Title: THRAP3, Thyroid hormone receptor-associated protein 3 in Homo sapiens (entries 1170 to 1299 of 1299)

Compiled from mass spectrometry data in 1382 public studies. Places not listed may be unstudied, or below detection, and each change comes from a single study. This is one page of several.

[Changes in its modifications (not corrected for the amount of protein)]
  S55 phosphorylation (Q9Y2W1): human retinal pigment epithelial cells; okadaic acid vs untreated: 1.6x lower (n=3)
  S55 phosphorylation (Q9Y2W1): human RPE-1 retinal pigment epithelial cells; kinase-dead DYRK1A(K188R)-SFB vs wild-type DYRK1A-SFB overexpression: 1.4x lower (n=4)
  S55 phosphorylation (Q9Y2W1): human SW837 colorectal cancer cells; MRTX1257 (24 h) vs DMSO: 1.7x higher (n=4)
  S55 phosphorylation (Q9Y2W1): human SW837 colorectal cancer cells; MRTX1257 (72 h) vs DMSO: 2.7x higher (n=4)
  S560 phosphorylation (Q9Y2W1): human Jurkat T cells; activation for 6 h vs unstimulated: 2.2x lower (n=3)
  S560 phosphorylation (Q9Y2W1): human OVCAR5 ovarian cancer cells; cisplatin for 24 h vs untreated, V5-CT45 cells: 2.8x lower (n=4)
  S562 phosphorylation (Q9Y2W1): human retinal pigment epithelial cells; USP7 inhibitor (4 h) vs untreated: 1.8x higher (n=2)
  S562 phosphorylation (Q9Y2W1): human retinal pigment epithelial cells; okadaic acid vs untreated: 1.4x higher (n=3)
  S575 phosphorylation (Q9Y2W1): human A549 cells; HBSS starvation (1 h) vs fed DMEM: 2.9x higher (n=6)
  S575 phosphorylation (Q9Y2W1): human BE(2)-C MYCN-amplified neuroblastoma cells; MitoQ vs untreated: 3.6x higher (n=3)
  S575 phosphorylation (Q9Y2W1): human BL-2 Burkitt lymphoma cells; 30 min anti-IgM stimulation vs unstimulated, both with DMSO solvent: 1.8x higher (n=2)
  S575 phosphorylation (Q9Y2W1): human cardiac myocytes (HCM) in culture; 10% serum (10 min) vs untreated: 2.3x higher (n=4)
  S575 phosphorylation (Q9Y2W1): human coronary artery endothelial cells in culture; VEGFA (5 min) vs untreated: 5.9x higher (n=4)
  S575 phosphorylation (Q9Y2W1): human coronary artery endothelial cells in culture; VEGFA (15 min) vs untreated: 4.9x higher (n=4)
  S575 phosphorylation (Q9Y2W1): human coronary artery endothelial cells in culture; VEGFA (25 ng/ml, 15 min) vs untreated: 10x higher (n=4)
  S575 phosphorylation (Q9Y2W1): human DLD-1 cells; 10% serum (10 min) vs untreated: 2.6x higher (n=4)
  S575 phosphorylation (Q9Y2W1): human HaCaT cells; 10% serum (10 min) vs untreated: 3.7x higher (n=4)
  S575 phosphorylation (Q9Y2W1): human HCT116 cells; Salmonella infection (30 min) vs uninfected: 2.4x higher (n=3)
  S575 phosphorylation (Q9Y2W1): human HCT116 cells; Salmonella infection for 2 h vs 30 min: 1.5x lower (n=3)
  S575 phosphorylation (Q9Y2W1): left ventricle myocardium of adult humans; advanced heart failure vs non-failing control: 2.3x higher (n=8)
  S575 phosphorylation (Q9Y2W1): human HMEC-1 microvascular endothelial cells; calcium ionophore-derived EVs (30 min) vs PBS: 1.8x lower (n=3)
  S575 phosphorylation (Q9Y2W1): human MDA-MB-231 breast cancer cells; 500 nM HSND80 (24 h) vs DMSO: 2.4x higher (n=4)
  S575 phosphorylation (Q9Y2W1): human MIA PaCa-2 pancreatic cancer cells; MRTX1257 (24 h) vs DMSO: 2x higher (n=4)
  S575 phosphorylation (Q9Y2W1): human OVCAR5 ovarian cancer cells; cisplatin for 24 h vs untreated, V5 control cells: 1.7x higher (n=4)
  S575 phosphorylation (Q9Y2W1): human OVCAR-8 ovarian cancer cells; brigatinib (2.5 µM, 1 h) vs untreated: 2.7x lower (n=3)
  S575 phosphorylation (Q9Y2W1): human OVCAR-8 ovarian cancer cells; brigatinib (2.5 µM, 24 h) vs untreated: 3.1x lower (n=3)
  S575 phosphorylation (Q9Y2W1): human retinal pigment epithelial cells; USP7 inhibitor (2 h) vs untreated: 1.7x higher (n=3)
  S575 phosphorylation (Q9Y2W1): human retinal pigment epithelial cells; USP7 inhibitor (4 h) vs untreated: 1.8x higher (n=2)
  S575 phosphorylation (Q9Y2W1): human RPE-1 retinal pigment epithelial cells; DYRK1A(WT)-SFB overexpression vs parental: 1.6x higher (n=4)
  S575 phosphorylation (Q9Y2W1): human RPE-1 retinal pigment epithelial cells; kinase-dead DYRK1A(K188R)-SFB vs wild-type DYRK1A-SFB overexpression: 1.6x lower (n=4)
  S575 phosphorylation (Q9Y2W1): human skin-derived mast cells cultured from skin; SCF (8 min) vs untreated: 4x higher (n=3)
  S575 phosphorylation (Q9Y2W1): human skin-derived mast cells cultured from skin; SCF (30 min) vs untreated: 6.3x higher (n=3)
  S575 phosphorylation (Q9Y2W1): human skin-derived mast cells cultured from foreskin tissue; SCF (8 min) vs untreated: 4x higher (n=3)
  S575 phosphorylation (Q9Y2W1): human skin-derived mast cells cultured from foreskin tissue; SCF (30 min) vs untreated: 6.3x higher (n=3)
  S575 phosphorylation (Q9Y2W1): human SW-480 colorectal adenocarcinoma cells; LB-100 (4 µM, 12 h) vs untreated: 2x higher (n=4)
  S600 phosphorylation (Q9Y2W1): human BL-2 Burkitt lymphoma cells; 30 min anti-IgM stimulation vs unstimulated, both with DMSO solvent: 3.2x lower (n=2)
  S600 phosphorylation (Q9Y2W1): human PANC-1 pancreatic carcinoma cells; vvDD-IL2 vaccinia virus infection vs mock: 2.2x lower (n=4)
  S600 phosphorylation (Q9Y2W1): human pluripotent stem cells differentiating into cerebral organoids; 4 days vs 0 min of differentiation: 1.7x lower (n=4)
  S616 phosphorylation (Q9Y2W1): human HaCaT cells; 10% serum (10 min) vs untreated: 5.7x higher (n=4)
  S619 phosphorylation (Q9Y2W1): human cardiac myocytes (HCM) in culture; 10% serum (10 min) vs untreated: 4.6x higher (n=4)
  S619 phosphorylation (Q9Y2W1): human HaCaT cells; 10% serum (10 min) vs untreated: 3.9x higher (n=4)
  S672 phosphorylation (Q9Y2W1): human Jurkat T cells; activation for 6 h vs unstimulated: 1.8x higher (n=3)
  S672 phosphorylation (Q9Y2W1): human MIA PaCa-2 pancreatic cancer cells; MRTX1257 (24 h) vs DMSO: 1.3x higher (n=4)
  S672 phosphorylation (Q9Y2W1): human OVCAR5 ovarian cancer cells; cisplatin for 24 h vs untreated, V5 control cells: 3.4x lower (n=4)
  S672 phosphorylation (Q9Y2W1): differentiated human SGBS adipocytes at day 12; 2 µM rosiglitazone vs solvent control: 2.6x lower (n=4)
  S672 phosphorylation (Q9Y2W1): differentiated human SGBS adipocytes at day 12 vs human SGBS preadipocytes; differentiated adipocytes (solvent) vs preadipocytes: 24x lower (n=4)
  S672 phosphorylation (Q9Y2W1): human skin-derived mast cells cultured from skin; SCF (8 min) vs untreated: 3x lower (n=3)
  S672 phosphorylation (Q9Y2W1): human skin-derived mast cells cultured from skin; SCF (30 min) vs untreated: 3.2x lower (n=3)
  S672 phosphorylation (Q9Y2W1): human skin-derived mast cells cultured from foreskin tissue; SCF (8 min) vs untreated: 3x lower (n=3)
  S672 phosphorylation (Q9Y2W1): human skin-derived mast cells cultured from foreskin tissue; SCF (30 min) vs untreated: 3.2x lower (n=3)
  S682 phosphorylation (Q9Y2W1): human 59M ovarian cancer cells; CT45 siRNA vs control siRNA, carboplatin: 2x lower (n=4)
  S682 phosphorylation (Q9Y2W1): human retinal pigment epithelial cells; okadaic acid vs untreated: 1.3x lower (n=3)
  S682 phosphorylation (Q9Y2W1): differentiated human SGBS adipocytes at day 12; 2 µM rosiglitazone vs solvent control: 17x higher (n=4)
  S682 phosphorylation (Q9Y2W1): differentiated human SGBS adipocytes at day 12 vs human SGBS preadipocytes; differentiated adipocytes (solvent) vs preadipocytes: 340x lower (n=4)
  S684 phosphorylation (Q9Y2W1): human PANC-1 pancreatic carcinoma cells; vvDD-IL2 vaccinia virus infection vs mock: 1.3x higher (n=4)
  S698 phosphorylation (Q9Y2W1): human 59M ovarian cancer cells; CT45 siRNA vs control siRNA, carboplatin: 1.7x lower (n=4)
  S698 phosphorylation (Q9Y2W1): human BL-2 Burkitt lymphoma cells; 30 min anti-IgM stimulation vs unstimulated, both with DMSO solvent: 1.3x higher (n=2)
  S698 phosphorylation (Q9Y2W1): human pancreatic islets from an organ donor; GLP-1 (100 nM) vs buffer with 10 mM glucose: 3.2x lower (n=4)
  S698 phosphorylation (Q9Y2W1): human RPE-1 retinal pigment epithelial cells; kinase-dead DYRK1A(K188R)-SFB vs wild-type DYRK1A-SFB overexpression: 1.7x higher (n=4)
  S698 phosphorylation (Q9Y2W1): differentiated human SGBS adipocytes at day 12; 2 µM rosiglitazone vs solvent control: 2.6x lower (n=4)
  S698 phosphorylation (Q9Y2W1): differentiated human SGBS adipocytes at day 12 vs human SGBS preadipocytes; differentiated adipocytes (solvent) vs preadipocytes: 1.8x lower (n=4)
  S698 phosphorylation (Q9Y2W1): human SW-480 colorectal adenocarcinoma cells; LB-100 (4 µM, 12 h) vs untreated: 1.8x lower (n=4)
  S737 phosphorylation (Q9Y2W1): human NCI-H358 lung cancer cells; MRTX1257 (24 h) vs DMSO: 1.4x higher (n=4)
  S737 phosphorylation (Q9Y2W1): human pluripotent stem cells differentiating into cerebral organoids; 8 days vs 0 min of differentiation: 1.5x lower (n=4)
  S737 phosphorylation (Q9Y2W1): human SW837 colorectal cancer cells; MRTX1257 (72 h) vs DMSO: 1.5x higher (n=4)
  S740 phosphorylation (Q9Y2W1): human BL-2 Burkitt lymphoma cells; 30 min anti-IgM stimulation vs unstimulated, both with DMSO solvent: 1.7x higher (n=2)
  S740 phosphorylation (Q9Y2W1): human NCI-H358 lung cancer cells; MRTX1257 (24 h) vs DMSO: 1.5x higher (n=4)
  S740 phosphorylation (Q9Y2W1): human SW-480 colorectal adenocarcinoma cells; LB-100 (4 µM, 12 h) vs untreated: 2.2x lower (n=4)
  S740 phosphorylation (Q9Y2W1): human SW837 colorectal cancer cells; MRTX1257 (24 h) vs DMSO: 2.4x higher (n=4)
  S740 phosphorylation (Q9Y2W1): human SW837 colorectal cancer cells; MRTX1257 (72 h) vs DMSO: 9.3x higher (n=4)
  S746 phosphorylation (Q9Y2W1): human NCI-H358 lung cancer cells; MRTX1257 (24 h) vs DMSO: 1.5x higher (n=4)
  S746 phosphorylation (Q9Y2W1): human pluripotent stem cells differentiating into cerebral organoids; 8 days vs 0 min of differentiation: 1.7x lower (n=4)
  S746 phosphorylation (Q9Y2W1): human SW837 colorectal cancer cells; MRTX1257 (24 h) vs DMSO: 1.7x higher (n=4)
  S746 phosphorylation (Q9Y2W1): human SW837 colorectal cancer cells; MRTX1257 (72 h) vs DMSO: 4.4x higher (n=4)
  S747 phosphorylation (Q9Y2W1): human OVCAR-8 ovarian cancer cells; brigatinib (2.5 µM, 1 h) vs untreated: 1.5x higher (n=3)
  S753 phosphorylation (Q9Y2W1): human retinal pigment epithelial cells; okadaic acid vs untreated: 1.3x lower (n=3)
  S805 phosphorylation (Q9Y2W1): human PANC-1 pancreatic carcinoma cells; vvDD-IL2 vaccinia virus infection vs mock: 1.3x lower (n=4)
  S917 phosphorylation (Q9Y2W1): human PANC-1 pancreatic carcinoma cells; vvDD-IL2 vaccinia virus infection vs mock: 1.5x higher (n=4)
  S917 phosphorylation (Q9Y2W1): human retinal pigment epithelial cells; USP7 inhibitor (4 h) vs untreated: 1.7x higher (n=2)
  S919 phosphorylation (Q9Y2W1): CMAS knockout THP-1 macrophages stimulated with LPS; lipid-tethered Siglec-9 glycopolypeptide vs vehicle, both with LPS for 5 min: 2x lower (n=3)
  S928 phosphorylation (Q9Y2W1): human Jurkat T cells; activation for 6 h vs unstimulated: 1.7x lower (n=3)
  S928 phosphorylation (Q9Y2W1): human OVCAR5 ovarian cancer cells; cisplatin for 24 h vs untreated, V5-CT45 cells: quantified only in CT45 cisplatin 24h (n=4)
  S928 phosphorylation (Q9Y2W1): differentiated human SGBS adipocytes at day 12; 2 µM rosiglitazone vs solvent control: 3.1x higher (n=4)
  S928 phosphorylation (Q9Y2W1): human pluripotent stem cells differentiating into cerebral organoids; 4 days vs 0 min of differentiation: 1.4x higher (n=4)
  S928 phosphorylation (Q9Y2W1): human SW-480 colorectal adenocarcinoma cells; LB-100 (4 µM, 12 h) vs untreated: 2x lower (n=4)
  S939 phosphorylation (Q9Y2W1): human NCI-H358 lung cancer cells; MRTX1257 (24 h) vs DMSO: 1.4x higher (n=4)
  S939 phosphorylation (Q9Y2W1): human HMEC-1 microvascular endothelial cells; calcium ionophore-derived EVs (30 min) vs PBS: 1.7x higher (n=3)
  S939 phosphorylation (Q9Y2W1): human Jurkat T cells; activation for 15 min vs unstimulated: 1.8x higher (n=3)
  S939 phosphorylation (Q9Y2W1): human Jurkat T cells; activation for 6 h vs unstimulated: 3.4x lower (n=3)
  S939 phosphorylation (Q9Y2W1): human Jurkat T cells; activation for 18 h vs unstimulated: 1.7x higher (n=3)
  S939 phosphorylation (Q9Y2W1): human OVCAR5 ovarian cancer cells; cisplatin for 24 h vs untreated, V5 control cells: 1.7x higher (n=4)
  S939 phosphorylation (Q9Y2W1): human OVCAR5 ovarian cancer cells; cisplatin for 24 h vs untreated, V5-CT45 cells: 2.6x higher (n=4)
  S939 phosphorylation (Q9Y2W1): differentiated human SGBS adipocytes at day 12; 2 µM rosiglitazone vs solvent control: 2.9x higher (n=4)
  S939 phosphorylation (Q9Y2W1): differentiated human SGBS adipocytes at day 12 vs human SGBS preadipocytes; differentiated adipocytes (solvent) vs preadipocytes: 3.3x lower (n=4)
  S939 phosphorylation (Q9Y2W1): human SW837 colorectal cancer cells; MRTX1257 (24 h) vs DMSO: 1.5x higher (n=4)
  T324 phosphorylation (Q9Y2W1): human SW837 colorectal cancer cells; MRTX1257 (24 h) vs DMSO: 1.5x higher (n=4)
  T381 phosphorylation (Q9Y2W1): human BL-2 Burkitt lymphoma cells; 30 min anti-IgM stimulation vs unstimulated, both with DMSO solvent: 2.1x higher (n=2)
  T381 phosphorylation (Q9Y2W1): differentiated human SGBS adipocytes at day 12; 2 µM rosiglitazone vs solvent control: 1.7x higher (n=4)
  T397 phosphorylation (Q9Y2W1): human Jurkat T cells; activation for 6 h vs unstimulated: 2x higher (n=3)
  T487 phosphorylation (Q9Y2W1): human RPE-1 retinal pigment epithelial cells; kinase-dead DYRK1A(K188R)-SFB vs wild-type DYRK1A-SFB overexpression: 1.4x lower (n=4)
  T487 phosphorylation (Q9Y2W1): human pluripotent stem cells differentiating into cerebral organoids; 4 days vs 0 min of differentiation: 1.7x higher (n=4)
  T487 phosphorylation (Q9Y2W1): human pluripotent stem cells differentiating into cerebral organoids; 8 days vs 0 min of differentiation: 1.4x higher (n=4)
  T874 phosphorylation (Q9Y2W1): human 5637 bladder cancer cells; hypoxia and glucose deprivation vs normoxia and glucose-replete: 2.3x lower (n=3)
  T874 phosphorylation (Q9Y2W1): human BL-2 Burkitt lymphoma cells; 30 min anti-IgM stimulation vs unstimulated, both with DMSO solvent: 2.5x lower (n=2)
  T874 phosphorylation (Q9Y2W1): human NCI-H358 lung cancer cells; MRTX1257 (24 h) vs DMSO: 1.8x lower (n=4)
  T874 phosphorylation (Q9Y2W1): human MIA PaCa-2 pancreatic cancer cells; MRTX1257 (24 h) vs DMSO: 2.1x lower (n=4)
  T874 phosphorylation (Q9Y2W1): human PANC-1 pancreatic carcinoma cells; vvDD-IL2 vaccinia virus infection vs mock: 1.5x lower (n=4)
  T874 phosphorylation (Q9Y2W1): human pancreatic ductal adenocarcinoma cells; copanlisib (24 h) vs vehicle control (24 h): 1.8x lower (n=3)
  T874 phosphorylation (Q9Y2W1): human pancreatic ductal adenocarcinoma cells; copanlisib plus subasumstat (24 h) vs vehicle control (24 h): 1.7x lower (n=3)
  T874 phosphorylation (Q9Y2W1): human retinal pigment epithelial cells; okadaic acid vs untreated: 1.8x higher (n=3)
  T874 phosphorylation (Q9Y2W1): human RPE1 epithelial cells; DYRK1B-SFB overexpression (doxycycline, 36 h) vs DYRK1B control line: 1.6x lower (n=2)
  T874 phosphorylation (Q9Y2W1): differentiated human SGBS adipocytes at day 12 vs human SGBS preadipocytes; differentiated adipocytes (solvent) vs preadipocytes: 3.2x lower (n=4)
  T874 phosphorylation (Q9Y2W1): human pluripotent stem cells differentiating into cerebral organoids; 4 days vs 0 min of differentiation: 1.6x lower (n=4)
  T874 phosphorylation (Q9Y2W1): human pluripotent stem cells differentiating into cerebral organoids; 8 days vs 0 min of differentiation: 1.7x lower (n=4)
  T874 phosphorylation (Q9Y2W1): human U2OS osteosarcoma cells; ionizing irradiation vs untreated, urea lysis: 2.8x lower (n=3)
  T918 phosphorylation (Q9Y2W1): human PANC-1 pancreatic carcinoma cells; vvDD-IL2 vaccinia virus infection vs mock: 1.5x higher (n=4)
  T918 phosphorylation (Q9Y2W1): human retinal pigment epithelial cells; USP7 inhibitor (2 h) vs untreated: 1.4x lower (n=3)
  T918 phosphorylation (Q9Y2W1): human retinal pigment epithelial cells; USP7 inhibitor (4 h) vs untreated: 1.7x lower (n=2)
  T918 phosphorylation (Q9Y2W1): human retinal pigment epithelial cells; okadaic acid vs untreated: 1.8x lower (n=3)
  T953 phosphorylation (Q9Y2W1): human pluripotent stem cells differentiating into cerebral organoids; 4 days vs 0 min of differentiation: 1.6x higher (n=4)
  T953 phosphorylation (Q9Y2W1): human pluripotent stem cells differentiating into cerebral organoids; 8 days vs 0 min of differentiation: 1.9x higher (n=4)
  Y228 tyrosine phosphorylation (Q9Y2W1): human DOHH2 B-cell lymphoma cells; CSK inhibitor (120 min) vs DMSO: 3x lower (n=3)
  Y228 phosphorylation (Q9Y2W1): human ML-1 cells; 10% serum (10 min) vs untreated: 2x lower (n=4)
  Y228 phosphorylation (Q9Y2W1): human SU-DHL-4 cells; additional 10% serum (10 min) vs untreated: 36x lower (n=4)
  Y328 phosphorylation (Q9Y2W1): human HaCaT cells; 10% serum (10 min) vs untreated: 7.7x lower (n=4)
  Y328 phosphotyrosine (Q9Y2W1): human TMD8 lymphoma cells expressing BTK; pirtobrutinib vs DMSO in wild-type BTK cells: 1.5x lower (n=2)
  Y328 phosphotyrosine (Q9Y2W1): human TMD8 lymphoma cells expressing BTK; pirtobrutinib vs DMSO in BTK L528W cells: 1.4x lower (n=3)
  Y54 phosphorylation (Q9Y2W1): human PANC-1 pancreatic carcinoma cells; vvDD-IL2 vaccinia virus infection vs mock: 1.5x higher (n=4)
  Y54 phosphorylation (Q9Y2W1): human retinal pigment epithelial cells; okadaic acid vs untreated: 1.5x lower (n=3)
  Y873 phosphorylation (Q9Y2W1): human NCI-H358 lung cancer cells; MRTX1257 (24 h) vs DMSO: 1.5x lower (n=4)